## Usp24 ubiquitinyl hydrolase 1 in Rattus norvegicus

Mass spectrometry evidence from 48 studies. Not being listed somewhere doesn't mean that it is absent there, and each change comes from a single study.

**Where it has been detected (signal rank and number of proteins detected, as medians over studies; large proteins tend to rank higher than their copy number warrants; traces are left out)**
cultured neuronal cells: rank 840 of 6300 (1 study)
heart left ventricle: rank 790 of 3400 (3 studies, 780 to 1900)
left atrium: rank 1100 of 5600 (1 study)
right atrium: rank 1100 of 5700 (1 study)
left ventricle: rank 1100 of 5400 (1 study)
right ventricle: rank 1100 of 5300 (1 study)
spinal cord: rank 1300 of 6700 (2 studies, 1100 to 1400)
primitive heart tube: rank 1400 of 7100 (1 study)
neurointermediate lobe of pituitary: rank 1700 of 7400 (2 studies, 950 to 2400)
PC12 cells: rank 1200 of 3900 (1 study)
oligodendrocyte precursor cells: rank 1300 of 3400 (1 study)
heart primordium: rank 2000 of 7200 (1 study)
hippocampus: rank 2000 of 6800 (4 studies, 1800 to 2200)
frontal cortex: rank 2100 of 5800 (2 studies, 940 to 3200)
heart: rank 2000 of 4500 (6 studies, 560 to 2900)
medial amygdala: rank 2100 of 4500 (1 study)
nucleus accumbens: rank 2600 of 5900 (2 studies, 2200 to 2900)
cortical neurons: rank 2300 of 4700 (1 study)
NR8383 cells: rank 2700 of 6000 (1 study)
brain: rank 2700 of 6100 (2 studies, 2500 to 2900)
liver: rank 2100 of 3700 (7 studies, 650 to 2700)
testis: rank 2800 of 5600 (1 study)
kidney: rank 3200 of 7300 (3 studies, 2800 to 3500)
cerebellum molecular layer: rank 2800 of 5100 (1 study)
cardiomyocytes: rank 2600 of 4200 (2 studies, 2100 to 3100)
thymus: rank 2500 of 3800 (1 study)
INS-1E cells: rank 4200 of 10000 (1 study)
INS-1 cells: rank 3200 of 5000 (1 study)
cerebellar white matter: rank 3200 of 4900 (1 study)
submandibular gland: rank 3200 of 4700 (1 study)
kidney tubules: rank 4100 of 5900 (1 study)

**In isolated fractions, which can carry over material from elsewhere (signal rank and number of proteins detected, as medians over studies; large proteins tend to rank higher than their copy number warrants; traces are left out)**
frontal cortex, synaptosomes: rank 1000 of 6700 (1 study)
L6 myoblasts, membranes: rank 1700 of 6200 (1 study)
INS-1E cells, cytoplasm: rank 2000 of 6800 (1 study)

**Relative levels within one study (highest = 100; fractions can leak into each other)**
fractions of INS-1E cells: cytoplasm 100, whole 36, membranes 6, nucleus 5

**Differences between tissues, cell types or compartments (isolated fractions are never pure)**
Rattus norvegicus INS-1E cells; cytoplasm vs total lysate: 2.2x higher (n=3)
Rattus norvegicus INS-1E cells; membrane fraction vs total lysate: 7.8x lower (n=3)
Rattus norvegicus INS-1E cells; nucleus vs total lysate: 7.1x lower (n=3)

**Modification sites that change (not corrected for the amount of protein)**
S1282 phosphorylation (F1LSM0): differentiated rat L6 myotubes; DNP vs untreated: 2.3x lower (n=4)
S1296 phosphorylation (F1LSM0): differentiated rat L6 myotubes; DNP vs untreated: 2.7x lower (n=4)
S1296 phosphorylation (F1LSM0): differentiated rat L6 myotubes; aripiprazole vs untreated: 1.7x lower (n=4)
S81 phosphorylation (F1LSM0): kidney of Wistar rats; tacrolimus vs DMSO/PEG vehicle: 1.4x higher (n=5)